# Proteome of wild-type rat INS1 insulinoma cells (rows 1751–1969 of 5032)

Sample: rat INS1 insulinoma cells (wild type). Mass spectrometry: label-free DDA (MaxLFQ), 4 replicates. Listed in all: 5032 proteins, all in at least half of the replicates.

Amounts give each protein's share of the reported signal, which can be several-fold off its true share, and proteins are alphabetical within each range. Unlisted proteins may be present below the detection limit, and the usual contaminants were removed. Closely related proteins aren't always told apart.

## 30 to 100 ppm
Abcb9 (ABC-type oligopeptide transporter ABCB9); Abcf3 (ATP-binding cassette sub-family F member 3); Acot8 (Acyl-coenzyme A thioesterase 8); Adap1 (ArfGAP with dual PH domains 1); Adar (Double-stranded RNA-specific adenosine deaminase); Add1 (Alpha-adducin); Adi1 (Acireductone dioxygenase); Agps (Alkyldihydroxyacetonephosphate synthase, peroxisomal); Akap12 (A-kinase anchor protein 12); Ap3b2 (AP-3 complex subunit beta); Arfgef1 (Brefeldin A-inhibited guanine nucleotide-exchange protein 1); Armc6 (Armadillo repeat containing 6); Armc8 (Armadillo repeat-containing protein 8); Armcx3 (Armadillo repeat-containing X-linked protein 3); Ash2l (ASH2 like histone lysine methyltransferase complex subunit); Atad2 (ATPase family AAA domain-containing protein 2); Baiap2l1 (BAR/IMD domain-containing adapter protein 2-like 1); Bckdk (Branched-chain alpha-ketoacid dehydrogenase kinase); Bola2 (BolA-like protein 2); Bpnt2 (Golgi-resident adenosine 3',5'-bisphosphate 3'-phosphatase); Bysl (Bystin); Bzw2 (eIF5-mimic protein 1); Capn1 (Calpain-1 catalytic subunit).
Casp3 (Caspase-3); Cc2d1b (Coiled-coil and C2 domain-containing protein 1B); Ccnb3 (Cyclin B3); Cdk18 (Cyclin-dependent kinase 18); Cdk4 (Cyclin-dependent kinase 4); Ceacam1 (Cell adhesion molecule CEACAM1); Cebpz (CCAAT/enhancer-binding protein zeta); Cers5 (Lass5 protein); Chd3 (Chromodomain helicase DNA binding protein 3); Cirbp (Cold-inducible RNA-binding protein); Clns1a (Methylosome subunit pICln); Clu (Clusterin); Cmbl (Carboxymethylenebutenolidase homolog); Cnot3 (CCR4-NOT transcription complex, subunit 3); Colgalt1; Copg2 (Coatomer subunit gamma-2); Coq9 (Ubiquinone biosynthesis protein COQ9, mitochondrial); Coro7 (Coronin-7); Creld1 (Protein disulfide isomerase Creld1); Crkl (Crk-like protein); Cstf2 (Cleavage stimulation factor subunit 2); Ctbp1 (C-terminal-binding protein 1); Ctcf (Transcriptional repressor CTCF).
Cwf19l1 (CWF19-like protein 1); Dach1 (Dachshund family transcription factor 1); Dis3 (DIS3 homolog, exosome endoribonuclease and 3'-5' exoribonuclease); Dnajc21 (DnaJ heat shock protein family (Hsp40) member C21); Dnmt3a (DNA (cytosine-5)-methyltransferase 3A); Dnph1 (5-hydroxymethyl-dUMP N-hydrolase); Dnttip2 (Deoxynucleotidyltransferase, terminal, interacting protein 2); Dock7 (Dedicator of cytokinesis 7); Ech1 (Delta(3,5)-Delta(2,4)-dienoyl-CoA isomerase, mitochondrial); Edc3 (Enhancer of mRNA-decapping protein 3); Edf1 (Endothelial differentiation-related factor 1); Efr3b; Elavl4 (ELAV-like protein 4); Eri1 (3'-5' exoribonuclease 1); Esd (S-formylglutathione hydrolase); Exoc7 (Exocyst complex component 7); Fam3c (Protein FAM3C); Fech (Ferrochelatase); Fip1l1 (Pre-mRNA 3'-end-processing factor FIP1); Fkbp15 (Peptidyl-prolyl cis-trans isomerase); Fto (Alpha-ketoglutarate-dependent dioxygenase FTO); Fundc2 (FUN14 domain-containing protein 2); Gigyf1 (GRB10 interacting GYF protein 1).
Gmppb; Gnl1 (Guanine nucleotide-binding protein-like 1); Gnl2 (Nucleolar GTP-binding protein 2); Gnpda1 (Glucosamine-6-phosphate isomerase); Gorasp2 (Golgi reassembly-stacking protein 2); Gtf2e2 (Transcription initiation factor IIE subunit beta); Hsd17b12 (Very-long-chain 3-oxoacyl-CoA reductase); Htra2 (Serine protease HTRA2, mitochondrial); Idi1 (Isopentenyl-diphosphate Delta-isomerase 1); Ilk (Scaffold protein ILK); Ints3 (Integrator complex subunit 3); Ipo7 (Importin 7); Isy1 (Pre-mRNA-splicing factor ISY1 homolog); Jup (Junction plakoglobin); Kat7 (Histone acetyltransferase KAT7); Kif13b (Kinesin-like protein); Kifc1 (Kinesin-like protein KIFC1); Kin (DNA/RNA-binding protein KIN17); Kpna4 (Importin subunit alpha); Krr1 (KRR1 small subunit processome component); Krt7 (Keratin, type II cytoskeletal 7); Lamtor1 (Ragulator complex protein LAMTOR1); Lcmt1 (Leucine carboxyl methyltransferase 1).
Lpp (Lipoma-preferred partner homolog); Lsm12 (LSM12 homolog); M6pr (Cation-dependent mannose-6-phosphate receptor); Map1lc3a (Microtubule-associated protein 1 light chain 3 alpha); Mark2 (Serine/threonine-protein kinase MARK2); Mat2b (Methionine adenosyltransferase 2 subunit beta); Mepce (RNA methyltransferase); Mesd (LRP chaperone MESD); Mlx (Max-like protein X); Mrpl24 (Large ribosomal subunit protein uL24m); Mrpl27 (Mitochondrial ribosomal protein L27); Mrpl3 (Large ribosomal subunit protein uL3m); Mrpl37 (Large ribosomal subunit protein mL37); Mrpl39 (Large ribosomal subunit protein mL39); Mrps22 (Mitochondrial ribosomal protein S22); Mrps23 (Small ribosomal subunit protein mS23); Mrps31 (Small ribosomal subunit protein mS31); Msh4 (MutS homolog 4); Mst1r (Receptor protein-tyrosine kinase); Nae1; Naga (Alpha-N-acetylgalactosaminidase); Ncbp2 (Nuclear cap-binding protein subunit 2); Ndufa6 (NADH dehydrogenase [ubiquinone] 1 alpha subcomplex subunit 6).
Ndufb5 (NADH dehydrogenase [ubiquinone] 1 beta subcomplex subunit 5, mitochondrial); Ndufs6 (NADH dehydrogenase [ubiquinone] iron-sulfur protein 6, mitochondrial); Nfasc (Neurofascin); Nfic (Nuclear factor 1); Nhlrc2 (NHL repeat-containing protein 2); Nipsnap1 (Nipsnap homolog 1); Nipsnap3b (Nipsnap homolog 3A (C. elegans)); Nle1 (Notchless protein homolog 1); Nme3 (Nucleoside diphosphate kinase); Noc3l (Nucleolar complex protein 3 homolog); Nt5c3b (7-methylguanosine phosphate-specific 5'-nucleotidase); Nup107 (Nuclear pore complex protein Nup107); Nup214 (Nucleoporin 214); Pacs1 (Phosphofurin acidic cluster sorting protein 1); Pak4 (Non-specific serine/threonine protein kinase); Palld (Palladin); Pax6 (Paired box protein Pax-6); Pbdc1 (Polysaccharide biosynthesis domain containing 1); Pgap1 (GPI inositol-deacylase); Phf5a (PHD finger-like domain-containing protein 5A); Pick1 (PRKCA-binding protein); Pin4 (Peptidyl-prolyl cis-trans isomerase); Pkn1 (Serine/threonine-protein kinase N1).
Pkn2 (Serine/threonine-protein kinase N2); Pola1 (DNA polymerase alpha catalytic subunit); Polr1c; Pom121 (Nuclear envelope pore membrane protein POM 121); Ppie (Peptidyl-prolyl cis-trans isomerase E); Ppil4 (Peptidyl-prolyl cis-trans isomerase); Ppp1r10 (Serine/threonine-protein phosphatase 1 regulatory subunit 10); Ppp1r8; Ppp2r4 (Serine/threonine-protein phosphatase 2A activator); Ppp6r1; Ppp6r3 (Protein phosphatase 6, regulatory subunit 3); Ppt1 (Palmitoyl-protein thioesterase 1); Preb (Guanine nucleotide-exchange factor SEC12); Prpf40a (Pre-mRNA-processing factor 40 homolog A); Psma4 (Proteasome subunit alpha type-4); Ptcd3 (Small ribosomal subunit protein mS39); Ptpn6 (Tyrosine-protein phosphatase non-receptor type 6); Pum1 (Pumilio homolog 1); Pum3 (Pumilio homolog 3); Pus7 (Pseudouridylate synthase 7 homolog); Pycr1 (Pyrroline-5-carboxylate reductase); Rab3gap2 (RAB3 GTPase activating non-catalytic protein subunit 2); Rabgap1 (RAB GTPase activating protein 1).
Rae1 (mRNA export factor); Ralgapb (Ral GTPase-activating protein subunit beta); Ranbp3 (RAN binding protein 3); Rbbp6 (RB binding protein 6, ubiquitin ligase); Rbm22 (Pre-mRNA-splicing factor RBM22); Rbm27 (RNA binding motif protein 27); Rbm4; Reep6 (Receptor expression-enhancing protein 6); Rexo2 (Oligoribonuclease, mitochondrial); Rfc2 (Replication factor C subunit 2); Rfc4 (Replication factor C subunit 4); Rhog (Rho-related GTP-binding protein RhoG); Rpa1 (Replication protein A subunit); Rpl36 (Large ribosomal subunit protein eL36); Rrm1 (Ribonucleoside-diphosphate reductase); Rsf1 (Remodeling and spacing factor 1); Sez6l2 (Seizure 6-like protein 2); Sfxn3 (Sideroflexin-3); Sgpl1 (Sphingosine-1-phosphate lyase 1); Sgta (Small glutamine-rich tetratricopeptide repeat-containing protein alpha); Skic2 (SKI2 subunit of superkiller complex); Skic3 (SKI3 subunit of superkiller complex); Skic8 (Superkiller complex protein 8).
Slc27a4 (Arachidonate--CoA ligase); Sms (Spermine synthase); Snrpa1 (Small nuclear ribonucleoprotein polypeptide A'); Snrpb2 (Small nuclear ribonucleoprotein polypeptide B2); Sorbs2 (Sorbin and SH3 domain-containing protein 2); Srp14 (Signal recognition particle 14 kDa protein); Stard5 (StAR-related lipid transfer protein 5); Stk24 (Serine/threonine-protein kinase 24); Stk4 (Serine/threonine-protein kinase 4); Stxbp2 (Syntaxin-binding protein 2); Sv2a (Synaptic vesicle glycoprotein 2A); Tars2 (Threonine--tRNA ligase, mitochondrial); Tbca (Tubulin-specific chaperone A); Tbcd (Tubulin-specific chaperone D); Tbl1x; Tom1l2 (Target of myb1 like 2 membrane trafficking protein); Tomm40 (Mitochondrial import receptor subunit TOM40 homolog); Trmt1 (tRNA (guanine(26)-N(2))-dimethyltransferase); Uba6 (Ubiquitin-like modifier-activating enzyme 6); Ubfd1 (Ubiquitin domain-containing protein UBFD1); Uck2 (Uridine-cytidine kinase 2); Uhrf1 (E3 ubiquitin-protein ligase UHRF1); Unc45a (Protein unc-45 homolog A).
Utp14a (UTP14A small subunit processome component); Utp20 (UTP20 small subunit processome component); Utrn (Utrophin); Vamp3 (Vesicle-associated membrane protein 3); Vamp8 (Vesicle-associated membrane protein 8); Vapa (Vesicle-associated membrane protein-associated protein A); Vcpip1 (Deubiquitinating protein VCPIP1); Vta1 (Vesicle trafficking 1); Xrcc5 (X-ray repair cross-complementing protein 5); Zfp326 (DBIRD complex subunit ZNF326); Znf622 (Cytoplasmic 60S subunit biogenesis factor ZNF622); Zwint (Outer kinetochore KNL1 complex subunit ZWINT).